Homo sapiens SYT17 Synaptotagmin-17

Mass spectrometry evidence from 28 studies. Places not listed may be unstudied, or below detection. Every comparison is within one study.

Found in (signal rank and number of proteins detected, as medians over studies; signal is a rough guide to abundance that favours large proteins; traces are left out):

- white matter | no. 2500 of 6900 (1 study)
- TT cells | no. 2700 of 8100 (1 study)
- CA1 region of hippocampus | no. 2400 of 5300 (1 study)
- hippocampal graft (Homo sapiens with Mus musculus) | no. 3200 of 7600 (1 study)
- prefrontal cortex | no. 3500 of 8500 (1 study)
- iPSC-derived cortical neurons | no. 2600 of 4600 (1 study)
- pancreatic islets | no. 3300 of 6900 (1 study)
- perirhinal cortex | no. 2800 of 4900 (1 study)
- cerebral cortex | no. 3100 of 5600 (1 study)
- temporal lobe | no. 2500 of 3800 (1 study)
- temporal cortex | no. 2700 of 4300 (1 study)
- hippocampus | no. 3000 of 4800 (3 studies, 1500 to 3300)
- brain | no. 3500 of 6300 (1 study)
- entorhinal cortex | no. 3200 of 4800 (1 study)
- iPSC-derived retinal pigment epithelium | no. 4000 of 7600 (1 study)
- pancreatic neuroendocrine neoplasm | no. 3900 of 7000 (1 study)
- iPSC-derived neurons | no. 4100 of 7500 (2 studies, 3800 to 4400)
- iPSC-derived astrocytes | no. 3600 of 5200 (1 study)
- retinal pigment epithelium | no. 4400 of 7100 (1 study)
- iPSC-derived dopaminergic neurons | no. 4900 of 8800 (1 study)
- NCI-H660 cells | no. 6100 of 9500 (1 study)

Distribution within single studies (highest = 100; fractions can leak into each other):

- SK-BR-3 cells 100, LCC2 cells 73, HCC1937 cells 71, HCC70 cells 70, down to MCF7 cells 45
- TT cells 100

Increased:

- human hiPSC-derived Ngn2-induced neurons vs human hiPSCs; Ngn2-induced neurons (18 days) vs hiPSCs: quantified only in iN neurons (n=2)
- human iPSC-derived NGN2-induced glial-free excitatory neurons (igNeurons) differentiated from iPSCs; 9 days of differentiation vs undifferentiated iPSCs: quantified only in Day 9 (n=3)
- human iPSC-derived NGN2-induced glial-free excitatory neurons (igNeurons) differentiated from iPSCs; day 15 vs day 9 of differentiation: 2.1-fold (n=3)
- human iPSC-derived NGN2-induced glial-free excitatory neurons (igNeurons) differentiated from iPSCs; day 40 neurons vs undifferentiated iPSCs: quantified only in Day 40 (n=3)
- human PaTu-8902 pancreatic cancer cells; 500 nM brequinar (7 days) vs DMSO: 1.6-fold (n=3)
- human PaTu-8902 pancreatic cancer cells; 5 uM brequinar (7 days) vs DMSO: 1.7-fold (n=3)
- human ReNcell neural stem cells differentiated into neurons; day 18 vs day 0 of neuronal induction, 2D culture: 1.4-fold (n=2)
- human ReNcell neural stem cells differentiated into neurons; day 18 vs day 0 of neuronal induction, 3D culture: 1.4-fold (n=2)

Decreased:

- human KOLF2.1J iPSCs differentiated into neurons in culture; day 7 of neuronal differentiation vs undifferentiated iPSCs: 3.2-fold (n=5)
- human KOLF2.1J iPSCs differentiated into neurons in culture; day 10 of neuronal differentiation vs undifferentiated iPSCs: 3.4-fold (n=5)
- human KOLF2.1J iPSCs differentiated into neurons in culture; day 14 of neuronal differentiation vs undifferentiated iPSCs: 3-fold (n=5)
- human KOLF2.1J iPSCs differentiated into neurons in culture; day 21 of neuronal differentiation vs undifferentiated iPSCs: 2.2-fold (n=5)
- human KOLF2.1J iPSCs differentiated into neurons in culture; day 28 of neuronal differentiation vs undifferentiated iPSCs: 1.8-fold (n=5)
- human induced pluripotent stem cell-derived retinal pigment epithelium monolayers; 48 h after enzymatic dissociation vs undissociated monolayer: 1.6-fold (n=3)

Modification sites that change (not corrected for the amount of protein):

- S118 phosphorylation (Q9BSW7): human A549 cells; HBSS starvation (1 h) vs fed DMEM: 2.6-fold lower (n=6)
- S88 phosphorylation (Q9BSW7): human SW837 colorectal cancer cells; MRTX1257 (72 h) vs DMSO: 1.8-fold higher (n=4)